## PDZ/DHR/GLGF domain protein (Amuc_1844), Akkermansia muciniphila [B2UN50]

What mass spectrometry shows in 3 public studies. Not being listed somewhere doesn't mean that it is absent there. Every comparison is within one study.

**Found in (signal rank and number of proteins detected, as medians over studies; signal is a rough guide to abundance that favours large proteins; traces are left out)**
• cultured cells | #470 of 1100 (2 studies, 380 to 550)

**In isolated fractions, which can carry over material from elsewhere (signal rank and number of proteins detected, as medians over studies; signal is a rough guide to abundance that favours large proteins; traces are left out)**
• cultured cells, extracellular vesicles | #88 of 1200 (1 study)
• cultured cells, EV-free supernatant | #210 of 1000 (1 study)